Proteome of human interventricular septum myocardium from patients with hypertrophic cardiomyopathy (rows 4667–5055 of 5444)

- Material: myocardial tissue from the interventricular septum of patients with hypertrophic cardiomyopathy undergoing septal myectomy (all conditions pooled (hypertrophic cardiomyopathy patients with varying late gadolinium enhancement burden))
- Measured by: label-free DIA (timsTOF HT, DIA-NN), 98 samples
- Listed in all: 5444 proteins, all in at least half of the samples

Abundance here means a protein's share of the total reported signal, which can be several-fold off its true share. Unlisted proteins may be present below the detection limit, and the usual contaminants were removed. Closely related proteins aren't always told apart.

rank,gene,description,share (ppm)
4667,ERAL1,"GTPase Era, mitochondrial",6
4668,TRIP11,Thyroid receptor-interacting protein 11,5.9
4669,PLCB4,"1-phosphatidylinositol 4,5-bisphosphate phosphodiesterase beta-4",5.9
4670,DNAJB12,DnaJ homolog subfamily B member 12,5.9
4671,ERCC2,General transcription and DNA repair factor IIH helicase subunit XPD,5.9
4672,COX18,"Cytochrome c oxidase assembly protein COX18, mitochondrial",5.9
4673,RHOQ,Rho-related GTP-binding protein RhoQ,5.9
4674,TBL2,Transducin beta-like protein 2,5.9
4675,ERICH5,Glutamate-rich protein 5,5.9
4676,DNAJC16,DnaJ homolog subfamily C member 16,5.9
4677,DKFZp586H1823,Uncharacterized protein DKFZp586H1823,5.9
4678,IGLV2-18,Immunoglobulin lambda variable 2-18,5.9
4679,TIMM22,Mitochondrial import inner membrane translocase subunit Tim22,5.9
4680,TTC39A,Tetratricopeptide repeat protein 39A,5.9
4681,PDLIM2,PDZ and LIM domain protein 2,5.9
4682,OSBPL9,Oxysterol-binding protein-related protein 9,5.9
4683,TSC1,Hamartin,5.9
4684,TCEA1,Transcription elongation factor A protein 1,5.8
4685,UBTD2,Ubiquitin domain-containing protein 2,5.8
4686,TIMP3,Metalloproteinase inhibitor 3,5.8
4687,STAG2,Cohesin subunit SA-2,5.8
4688,CHRM2,Muscarinic acetylcholine receptor M2,5.8
4689,SELENOT,Thioredoxin reductase-like selenoprotein T,5.8
4690,KLHL22,Kelch-like protein 22,5.8
4691,GTPBP10,GTP-binding protein 10,5.8
4692,TNPO3,Transportin-3,5.8
4693,PDE5A,"cGMP-specific 3',5'-cyclic phosphodiesterase",5.8
4694,RBFA,"Putative ribosome-binding factor A, mitochondrial",5.8
4695,PEX5,Peroxisomal targeting signal 1 receptor,5.8
4696,BORCS5,BLOC-1-related complex subunit 5,5.8
4697,A0A5C2GT12,IG c1844_heavy_IGHV3-23_IGHD3-22_IGHJ2,5.8
4698,PTRH1,Peptidyl-tRNA hydrolase,5.8
4699,D3WYY9,cytochrome-c oxidase,5.8
4700,OGFR,Opioid growth factor receptor,5.8
4701,FCSK,L-fucose kinase,5.8
4702,GID8,Glucose-induced degradation protein 8 homolog,5.7
4703,CCDC97,Coiled-coil domain-containing protein 97,5.7
4704,PLIN1,Perilipin-1,5.7
4705,SLC4A1AP,Kanadaptin,5.7
4706,DIS3L2,DIS3-like exonuclease 2,5.7
4707,ABCD2,ATP-binding cassette sub-family D member 2,5.7
4708,AUP1,Lipid droplet-regulating VLDL assembly factor AUP1,5.7
4709,RANBP6,Ran-binding protein 6,5.7
4710,TSC22D4,TSC22 domain family protein 4,5.7
4711,GPC4,Glypican-4,5.7
4712,COQ2,"4-hydroxybenzoate polyprenyltransferase, mitochondrial",5.7
4713,CUEDC2,CUE domain-containing protein 2,5.7
4714,TRAPPC8,Trafficking protein particle complex subunit 8,5.6
4715,MYOZ1,Myozenin-1,5.6
4716,ADAM15,Disintegrin and metalloproteinase domain-containing protein 15,5.6
4717,SUPT5H,Transcription elongation factor SPT5,5.6
4718,ERBB2,Receptor tyrosine-protein kinase erbB-2,5.6
4719,CPSF1,Cleavage and polyadenylation specificity factor subunit 1,5.6
4720,DMAC2,Distal membrane-arm assembly complex protein 2,5.6
4721,IFIT2,Interferon-induced protein with tetratricopeptide repeats 2,5.6
4722,MXRA8,Matrix remodeling-associated protein 8,5.6
4723,PTPRC,Receptor-type tyrosine-protein phosphatase C,5.6
4724,RCHY1,RING finger and CHY zinc finger domain-containing protein 1,5.6
4725,S1PR1,Sphingosine 1-phosphate receptor 1,5.6
4726,SLC25A15,Mitochondrial ornithine transporter 1,5.5
4727,MZT2B,Mitotic-spindle organizing protein 2B,5.5
4728,ZBTB20,Zinc finger and BTB domain-containing protein 20,5.5
4729,ITGA11,Integrin alpha-11,5.5
4730,ARHGEF10,Rho guanine nucleotide exchange factor 10,5.5
4731,MSTO1,Protein misato homolog 1,5.5
4732,APOF,Apolipoprotein F,5.5
4733,CKMT1A,"Creatine kinase U-type, mitochondrial",5.5
4734,KIF13B,Kinesin-like protein KIF13B,5.5
4735,YIPF5,Protein YIPF5,5.5
4736,KCNJ8,ATP-sensitive inward rectifier potassium channel 8,5.5
4737,A0A5C2FZE7,IGL c1045_light_IGKV3-20_IGKJ1,5.5
4738,HSPA13,Heat shock 70 kDa protein 13,5.5
4739,ZFP91,E3 ubiquitin-protein ligase ZFP91,5.5
4740,PPIG,Peptidyl-prolyl cis-trans isomerase G,5.4
4741,CDC37L1,Hsp90 co-chaperone Cdc37-like 1,5.4
4742,IGLV9-49,Immunoglobulin lambda variable 9-49,5.4
4743,IK,Protein Red,5.4
4744,CPNE2,Copine-2,5.4
4745,TLE5,TLE family member 5,5.4
4746,PITPNM1,Membrane-associated phosphatidylinositol transfer protein 1,5.4
4747,TBXAS1,Thromboxane-A synthase,5.4
4748,PRKCE,Protein kinase C epsilon type,5.4
4749,NHLRC3,NHL repeat-containing protein 3,5.4
4750,SVEP1,"Sushi, von Willebrand factor type A, EGF and pentraxin domain-containing protein 1",5.4
4751,PPP1R11,E3 ubiquitin-protein ligase PPP1R11,5.4
4752,PLEKHF2,Pleckstrin homology domain-containing family F member 2,5.4
4753,A0A7S5C4N9,IGH c3802_heavy_IGHV3-23_IGHD6-13_IGHJ1,5.4
4754,USP19,Ubiquitin carboxyl-terminal hydrolase 19,5.4
4755,CUX1,Protein CASP,5.3
4756,FETUB,Fetuin-B,5.3
4757,GPRIN3,G protein-regulated inducer of neurite outgrowth 3,5.3
4758,DHRSX,Polyprenol dehydrogenase,5.3
4759,EDIL3,EGF-like repeat and discoidin I-like domain-containing protein 3,5.3
4760,BNIP2,BCL2/adenovirus E1B 19 kDa protein-interacting protein 2,5.3
4761,AP4M1,AP-4 complex subunit mu-1,5.3
4762,INPP4A,Inositol polyphosphate-4-phosphatase type I A,5.3
4763,PRKAR1B,cAMP-dependent protein kinase type I-beta regulatory subunit,5.3
4764,CLCN7,H(+)/Cl(-) exchange transporter 7,5.3
4765,TMEM63A,Mechanosensitive cation channel TMEM63A,5.3
4766,BTN3A3,Butyrophilin subfamily 3 member A3,5.3
4767,PRKCD,Protein kinase C delta type,5.3
4768,PLTP,Phospholipid transfer protein,5.3
4769,GIMAP8,GTPase IMAP family member 8,5.3
4770,VPS8,Vacuolar protein sorting-associated protein 8 homolog,5.3
4771,FCHO2,F-BAR domain only protein 2,5.3
4772,CPN2,Carboxypeptidase N subunit 2,5.3
4773,OARD1,ADP-ribose glycohydrolase OARD1,5.2
4774,DHX36,ATP-dependent DNA/RNA helicase DHX36,5.2
4775,OCIAD2,OCIA domain-containing protein 2,5.2
4776,NFKB2,Nuclear factor NF-kappa-B p100 subunit,5.2
4777,TOP3B,DNA topoisomerase 3-beta-1,5.2
4778,A0A5C2GN52,IG c882_heavy_IGHV3-49_IGHD3-3_IGHJ6,5.2
4779,WLS,Protein wntless homolog,5.2
4780,SETD9,SET domain-containing protein 9,5.2
4781,A0A7S5C0K5,IGH c1886_heavy_IGHV3-15_IGHD2-21_IGHJ3,5.2
4782,OTUD1,OTU domain-containing protein 1,5.2
4783,PTPN3,Tyrosine-protein phosphatase non-receptor type 3,5.2
4784,ZMYND11,Zinc finger MYND domain-containing protein 11,5.2
4785,SLC7A6,Y+L amino acid transporter 2,5.2
4786,TBC1D10B,TBC1 domain family member 10B,5.2
4787,CRELD2,Protein disulfide isomerase CRELD2,5.2
4788,EXOSC8,Exosome complex component RRP43,5.2
4789,CLIP2,CAP-Gly domain-containing linker protein 2,5.2
4790,AMZ2,Archaemetzincin-2,5.2
4791,OMD,Osteomodulin,5.2
4792,LYN,Tyrosine-protein kinase Lyn,5.2
4793,FEN1,Flap endonuclease 1,5.2
4794,MAP3K7,Mitogen-activated protein kinase kinase kinase 7,5.2
4795,PRMT7,Protein arginine N-methyltransferase 7,5.2
4796,ARFGAP2,ADP-ribosylation factor GTPase-activating protein 2,5.2
4797,BCAS2,Pre-mRNA-splicing factor SPF27,5.2
4798,MEF2D,Myocyte-specific enhancer factor 2D,5.1
4799,CAD,Multifunctional protein CAD,5.1
4800,ABCA6,ATP-binding cassette sub-family A member 6,5.1
4801,ELP2,Elongator complex protein 2,5.1
4802,TCAF1,TRPM8 channel-associated factor 1,5.1
4803,ZNF326,DBIRD complex subunit ZNF326,5.1
4804,ZNF622,Cytoplasmic 60S subunit biogenesis factor ZNF622,5.1
4805,CNOT11,CCR4-NOT transcription complex subunit 11,5.1
4806,GPX7,Glutathione peroxidase 7,5.1
4807,GPR89A/GPR89B,Golgi pH regulator A,5.1
4808,LDAH,Lipid droplet-associated hydrolase,5.1
4809,LIPA,Lysosomal acid lipase/cholesteryl ester hydrolase,5.1
4810,CACNA1C,Voltage-dependent L-type calcium channel subunit alpha-1C,5.1
4811,LPIN3,Phosphatidate phosphatase LPIN3,5
4812,PPIL4,Peptidyl-prolyl cis-trans isomerase-like 4,5
4813,BID,BH3-interacting domain death agonist,5
4814,DHX29,ATP-dependent RNA helicase DHX29,5
4815,P3H1,Prolyl 3-hydroxylase 1,5
4816,CDC73,Parafibromin,5
4817,ARFGEF3,Brefeldin A-inhibited guanine nucleotide-exchange protein 3,5
4818,MSMO1,Methylsterol monooxygenase 1,5
4819,AKT1S1,Proline-rich AKT1 substrate 1,5
4820,MAGI1,"Membrane-associated guanylate kinase, WW and PDZ domain-containing protein 1",5
4821,PNPLA4,Patatin-like phospholipase domain-containing protein 4,5
4822,EIF4G3,Eukaryotic translation initiation factor 4 gamma 3,5
4823,PTP4A3,Protein tyrosine phosphatase type IVA 3,5
4824,MCMBP,Mini-chromosome maintenance complex-binding protein,5
4825,ELAC2,Zinc phosphodiesterase ELAC protein 2,5
4826,PKN2,Serine/threonine-protein kinase N2,5
4827,TJAP1,Tight junction-associated protein 1,5
4828,SESN1,Sestrin-1,5
4829,LOXL3,Lysyl oxidase homolog 3,5
4830,NCOA5,Nuclear receptor coactivator 5,5
4831,TBK1,Serine/threonine-protein kinase TBK1,5
4832,CD274,Programmed cell death 1 ligand 1,4.9
4833,BIRC6,Dual E2 ubiquitin-conjugating enzyme/E3 ubiquitin-protein ligase BIRC6,4.9
4834,HDAC1,Histone deacetylase 1,4.9
4835,YY1,Transcriptional repressor protein YY1,4.9
4836,SRPX,Sushi repeat-containing protein SRPX,4.9
4837,PLCG2,"1-phosphatidylinositol 4,5-bisphosphate phosphodiesterase gamma-2",4.9
4838,A0A5C2GLP0,IG c606_light_IGKV3-20_IGKJ4,4.9
4839,APOL1,Apolipoprotein L1,4.9
4840,USP46,Ubiquitin carboxyl-terminal hydrolase 46,4.9
4841,C6orf89,Bombesin receptor-activated protein C6orf89,4.9
4842,TGFB1,Transforming growth factor beta-1 proprotein,4.9
4843,MTMR2,"Phosphatidylinositol-3,5-bisphosphate 3-phosphatase MTMR2",4.9
4844,LZTFL1,Leucine zipper transcription factor-like protein 1,4.9
4845,SLC38A7,Sodium-coupled neutral amino acid transporter 7,4.9
4846,LRRC8A,Volume-regulated anion channel subunit LRRC8A,4.9
4847,NDUFAF8,NADH dehydrogenase [ubiquinone] 1 alpha subcomplex assembly factor 8,4.9
4848,PGS1,"CDP-diacylglycerol--glycerol-3-phosphate 3-phosphatidyltransferase, mitochondrial",4.9
4849,PSME3,Proteasome activator complex subunit 3,4.9
4850,MFAP1,Microfibrillar-associated protein 1,4.8
4851,SNW1,SNW domain-containing protein 1,4.8
4852,FRMD8,FERM domain-containing protein 8,4.8
4853,COBLL1,Cordon-bleu protein-like 1,4.8
4854,ARAP1,"Arf-GAP with Rho-GAP domain, ANK repeat and PH domain-containing protein 1",4.8
4855,CTTNBP2NL,CTTNBP2 N-terminal-like protein,4.8
4856,PATL1,Protein PAT1 homolog 1,4.8
4857,RBM12B,RNA-binding protein 12B,4.8
4858,B4E3Q9,Vinculin,4.8
4859,PPP1R3F,Protein phosphatase 1 regulatory subunit 3F,4.8
4860,CDC42EP1,Cdc42 effector protein 1,4.8
4861,PIP4P1,"Type 1 phosphatidylinositol 4,5-bisphosphate 4-phosphatase",4.8
4862,TMEM259,Membralin,4.8
4863,NELFCD,Negative elongation factor C/D,4.8
4864,BLOC1S3,Biogenesis of lysosome-related organelles complex 1 subunit 3,4.8
4865,NHSL1,NHS-like protein 1,4.8
4866,B4GAT1,"Beta-1,4-glucuronyltransferase 1",4.8
4867,PSMG1,Proteasome assembly chaperone 1,4.8
4868,ARB2A,Cotranscriptional regulator ARB2A,4.7
4869,MFSD6,Major facilitator superfamily domain-containing protein 6,4.7
4870,PNKP,Bifunctional polynucleotide phosphatase/kinase,4.7
4871,CPSF2,Cleavage and polyadenylation specificity factor subunit 2,4.7
4872,SCAF4,SR-related and CTD-associated factor 4,4.7
4873,EVI5L,EVI5-like protein,4.7
4874,POLR2G,DNA-directed RNA polymerase II subunit RPB7,4.7
4875,ARG1,Arginase-1,4.7
4876,SEC24A,Protein transport protein Sec24A,4.7
4877,STK3,Serine/threonine-protein kinase 3,4.7
4878,ITPRIP,"Inositol 1,4,5-trisphosphate receptor-interacting protein",4.7
4879,DOCK6,Dedicator of cytokinesis protein 6,4.7
4880,FNBP1,Formin-binding protein 1,4.7
4881,PLEKHA1,Pleckstrin homology domain-containing family A member 1,4.7
4882,ATG9A,Autophagy-related protein 9A,4.7
4883,OSBPL11,Oxysterol-binding protein-related protein 11,4.7
4884,FNDC3B,Fibronectin type III domain-containing protein 3B,4.7
4885,A0A7S5C4M3,IGH c4123_heavy_IGHV1-69_IGHD3-16_IGHJ3,4.6
4886,MTMR14,"Phosphatidylinositol-3,5-bisphosphate 3-phosphatase MTMR14",4.6
4887,SRP19,Signal recognition particle 19 kDa protein,4.6
4888,RPAP3,RNA polymerase II-associated protein 3,4.6
4889,SERPINB7,Serpin B7,4.6
4890,RBM10,RNA-binding protein 10,4.6
4891,MRPL52,Large ribosomal subunit protein mL52,4.6
4892,CHLSN,Protein cholesin,4.6
4893,EFNB1,Ephrin-B1,4.6
4894,YIF1B,Protein YIF1B,4.6
4895,ASCC3,Activating signal cointegrator 1 complex subunit 3,4.6
4896,CCDC80,Coiled-coil domain-containing protein 80,4.6
4897,KPNA2,Importin subunit alpha-1,4.6
4898,NPR2,Atrial natriuretic peptide receptor 2,4.6
4899,MAN2B1,Lysosomal alpha-mannosidase,4.6
4900,NPR3,Atrial natriuretic peptide receptor 3,4.6
4901,TIA1,Cytotoxic granule associated RNA binding protein TIA1,4.6
4902,UMPS,Uridine 5'-monophosphate synthase,4.6
4903,PPP1R3D,Protein phosphatase 1 regulatory subunit 3D,4.6
4904,RIMOC1,RAB7A-interacting MON1-CCZ1 complex subunit 1,4.6
4905,IGHV1-69,Immunoglobulin heavy variable 1-69,4.6
4906,SLC25A19,Mitochondrial thiamine pyrophosphate carrier,4.6
4907,CHCHD5,Coiled-coil-helix-coiled-coil-helix domain-containing protein 5,4.6
4908,RABEP2,Rab GTPase-binding effector protein 2,4.6
4909,ZNF22,Zinc finger protein 22,4.6
4910,ABI3,ABI gene family member 3,4.5
4911,CALCOCO2,Calcium-binding and coiled-coil domain-containing protein 2,4.5
4912,GK2,Glycerol kinase 2,4.5
4913,SSH1,Protein phosphatase Slingshot homolog 1,4.5
4914,RARS2,"Probable arginine--tRNA ligase, mitochondrial",4.5
4915,RAP2C,Ras-related protein Rap-2c,4.5
4916,PLRG1,Pleiotropic regulator 1,4.5
4917,KLC2,Kinesin light chain 2,4.5
4918,GIMAP7,GTPase IMAP family member 7,4.5
4919,CYBC1,Cytochrome b-245 chaperone 1,4.5
4920,FRMD3,FERM domain-containing protein 3,4.5
4921,WRNIP1,ATPase WRNIP1,4.5
4922,PPM1L,Protein phosphatase 1L,4.5
4923,IWS1,Protein IWS1 homolog,4.5
4924,TAF7,Transcription initiation factor TFIID subunit 7,4.5
4925,CTSS,Cathepsin S,4.5
4926,ARHGEF11,Rho guanine nucleotide exchange factor 11,4.5
4927,A0A5C2GAW3,IGH c453_heavy__IGHV3-11_IGHD4-17_IGHJ3,4.5
4928,ZNF512B,Zinc finger protein 512B,4.5
4929,NOP2,28S rRNA (cytosine(4447)-C(5))-methyltransferase,4.5
4930,HIP1R,Huntingtin-interacting protein 1-related protein,4.4
4931,ASB8,Ankyrin repeat and SOCS box protein 8,4.4
4932,NELFA,Negative elongation factor A,4.4
4933,GAN,Gigaxonin,4.4
4934,USP39,Ubiquitin carboxyl-terminal hydrolase 39,4.4
4935,WDR91,WD repeat-containing protein 91,4.4
4936,CYP51A1,Lanosterol 14-alpha demethylase,4.4
4937,CLTCL1,Clathrin heavy chain 2,4.4
4938,TMEM68,DGAT1/2-independent enzyme synthesizing storage lipids,4.4
4939,KATNAL1,Katanin p60 ATPase-containing subunit A-like 1,4.4
4940,ABRA,Actin-binding Rho-activating protein,4.4
4941,RIGI,Antiviral innate immune response receptor RIG-I,4.4
4942,RANBP9,Ran-binding protein 9,4.4
4943,A0A5C2G8R9,IGL c205_light_IGKV4-1_IGKJ1,4.4
4944,IPO13,Importin-13,4.4
4945,RANBP10,Ran-binding protein 10,4.4
4946,A0A5C2G662,IGH c466_heavy__IGHV3-20_IGHD7-27_IGHJ2,4.4
4947,A0A5C2G2X4,IGL c2305_light_IGKV4-1_IGKJ2,4.4
4948,ST3GAL6,"Type 2 lactosamine alpha-2,3-sialyltransferase",4.4
4949,SLCO3A1,Solute carrier organic anion transporter family member 3A1,4.4
4950,MTHFR,Methylenetetrahydrofolate reductase (NADPH),4.3
4951,LOXL2,Lysyl oxidase homolog 2,4.3
4952,FMNL1,Formin-like protein 1,4.3
4953,NAA38,"N-alpha-acetyltransferase 38, NatC auxiliary subunit",4.3
4954,NRIP2,Nuclear receptor-interacting protein 2,4.3
4955,ENOSF1,Mitochondrial enolase superfamily member 1,4.3
4956,FAM169A,Soluble lamin-associated protein of 75 kDa,4.3
4957,TERF2IP,Telomeric repeat-binding factor 2-interacting protein 1,4.3
4958,TGFB2,Transforming growth factor beta-2 proprotein,4.3
4959,SHANK3,SH3 and multiple ankyrin repeat domains protein 3,4.3
4960,MAEA,E3 ubiquitin-protein transferase MAEA,4.3
4961,B4DLY4,"Aconitate hydratase, mitochondrial",4.3
4962,L1CAM,Neural cell adhesion molecule L1,4.3
4963,GFOD1,Glucose-fructose oxidoreductase domain-containing protein 1,4.2
4964,LYAR,Cell growth-regulating nucleolar protein,4.2
4965,A0A5C2FVJ7,IGL c1078_light_IGKV1D-17_IGKJ1,4.2
4966,SIN3A,Paired amphipathic helix protein Sin3a,4.2
4967,PARP4,Protein mono-ADP-ribosyltransferase PARP4,4.2
4968,PET117,"Protein PET117 homolog, mitochondrial",4.2
4969,PDE4D,"3',5'-cyclic-AMP phosphodiesterase 4D",4.2
4970,EFL1,Elongation factor-like GTPase 1,4.2
4971,HOPX,Homeodomain-only protein,4.2
4972,VIPAS39,Spermatogenesis-defective protein 39 homolog,4.2
4973,ARSD,Arylsulfatase D,4.2
4974,UBR7,Putative E3 ubiquitin-protein ligase UBR7,4.2
4975,SSU72,RNA polymerase II subunit A C-terminal domain phosphatase SSU72,4.2
4976,PRORP,Mitochondrial ribonuclease P catalytic subunit,4.2
4977,FKBP7,Peptidyl-prolyl cis-trans isomerase FKBP7,4.2
4978,SNX4,Sorting nexin-4,4.2
4979,CASP1,Caspase-1,4.2
4980,RING1,E3 ubiquitin-protein ligase RING1,4.2
4981,SMPD4,Sphingomyelin phosphodiesterase 4,4.2
4982,ADISSP,Adipose-secreted signaling protein,4.2
4983,ITGB2,Integrin beta-2,4.2
4984,ZC3HAV1,Zinc finger CCCH-type antiviral protein 1,4.2
4985,ATL1,Atlastin-1,4.2
4986,TRMT2B,tRNA (uracil-5-)-methyltransferase homolog B,4.2
4987,RASAL2,Ras GTPase-activating protein nGAP,4.1
4988,ZC3H18,Zinc finger CCCH domain-containing protein 18,4.1
4989,CLCN6,H(+)/Cl(-) exchange transporter 6,4.1
4990,FOXK1,Forkhead box protein K1,4.1
4991,MROH1,Maestro heat-like repeat-containing protein family member 1,4.1
4992,A0A5C2GPL7,IG c1326_heavy_IGHV3-49_IGHD2-15_IGHJ4,4.1
4993,ALG6,"Dolichyl pyrophosphate Man9GlcNAc2 alpha-1,3-glucosyltransferase",4.1
4994,RIPOR1,Rho family-interacting cell polarization regulator 1,4.1
4995,CALCRL,Calcitonin gene-related peptide type 1 receptor,4.1
4996,PHF1,PHD finger protein 1,4.1
4997,ZSCAN18,Zinc finger and SCAN domain-containing protein 18,4.1
4998,MTERF2,"Transcription termination factor 2, mitochondrial",4.1
4999,TRADD,Tumor necrosis factor receptor type 1-associated DEATH domain protein,4.1
5000,GPSM1,G-protein-signaling modulator 1,4.1
5001,TBC1D5,TBC1 domain family member 5,4.1
5002,KIF11,Kinesin-like protein KIF11,4.1
5003,SLC25A32,Solute carrier family 25 member 32,4
5004,USP11,Ubiquitin carboxyl-terminal hydrolase 11,4
5005,GALNT1,Polypeptide N-acetylgalactosaminyltransferase 1,4
5006,RASA1,Ras GTPase-activating protein 1,4
5007,STARD13,StAR-related lipid transfer protein 13,4
5008,HEG1,Protein HEG homolog 1,4
5009,CUL4B,Cullin-4B,4
5010,AGFG2,Arf-GAP domain and FG repeat-containing protein 2,4
5011,DBR1,Lariat debranching enzyme,4
5012,A0A7S5EWG0,IGH c1933_heavy_IGHV3-33_IGHD2-15_IGHJ5,4
5013,TAF10,Transcription initiation factor TFIID subunit 10,4
5014,GIMAP5,GTPase IMAP family member 5,4
5015,GATAD2B,Transcriptional repressor p66-beta,4
5016,NF2,Merlin,4
5017,CLCN3,H(+)/Cl(-) exchange transporter 3,4
5018,USP25,Ubiquitin carboxyl-terminal hydrolase 25,3.9
5019,CAMP,Cathelicidin antimicrobial peptide,3.9
5020,ATG16L1,Autophagy-related protein 16-1,3.9
5021,HLA-F,"HLA class I histocompatibility antigen, alpha chain F",3.9
5022,TNFAIP2,Tumor necrosis factor alpha-induced protein 2,3.9
5023,UBQLN4,Ubiquilin-4,3.9
5024,CHAMP1,Chromosome alignment-maintaining phosphoprotein 1,3.9
5025,METTL9,Protein-L-histidine N-pros-methyltransferase,3.9
5026,RENBP,N-acylglucosamine 2-epimerase,3.9
5027,USP4,Ubiquitin carboxyl-terminal hydrolase 4,3.9
5028,DOCK1,Dedicator of cytokinesis protein 1,3.9
5029,POLR3C,DNA-directed RNA polymerase III subunit RPC3,3.9
5030,CNKSR3,Connector enhancer of kinase suppressor of ras 3,3.9
5031,RHBDF1,Inactive rhomboid protein 1,3.9
5032,HOMER3,Homer protein homolog 3,3.8
5033,MPZ,Myelin protein P0,3.8
5034,A0A5C2G984,IGH + IGL c324_heavy_IGHV3-15_IGHD3-16_IGHJ5,3.8
5035,POLR2D,DNA-directed RNA polymerase II subunit RPB4,3.8
5036,FSTL1,Follistatin-related protein 1,3.8
5037,PLXDC1,Plexin domain-containing protein 1,3.8
5038,VPS37B,Vacuolar protein sorting-associated protein 37B,3.8
5039,KIF1B,Kinesin-like protein KIF1B,3.8
5040,A0A5C2G4F4,IGL c2357_light_IGKV1-5_IGKJ1,3.8
5041,FAM120C,Constitutive coactivator of PPAR-gamma-like protein 2,3.8
5042,PLEK,Pleckstrin,3.8
5043,ARL2BP,ADP-ribosylation factor-like protein 2-binding protein,3.8
5044,BAZ1B,Tyrosine-protein kinase BAZ1B,3.8
5045,SYMPK,Symplekin,3.8
5046,NHLRC1,E3 ubiquitin-protein ligase NHLRC1,3.8
5047,NMT2,Glycylpeptide N-tetradecanoyltransferase 2,3.7
5048,DTNB,Dystrobrevin beta,3.7
5049,ANKRD28,Serine/threonine-protein phosphatase 6 regulatory ankyrin repeat subunit A,3.7
5050,GALNS,N-acetylgalactosamine-6-sulfatase,3.7
5051,STEAP3,Metalloreductase STEAP3,3.7
5052,GBA1,Lysosomal acid glucosylceramidase,3.7
5053,A0A5C2FTS0,IGL c381_light_IGLV2-8_IGLJ2,3.7
5054,DDX21,Nucleolar RNA helicase 2,3.7
5055,WDSUB1,"WD repeat, SAM and U-box domain-containing protein 1",3.7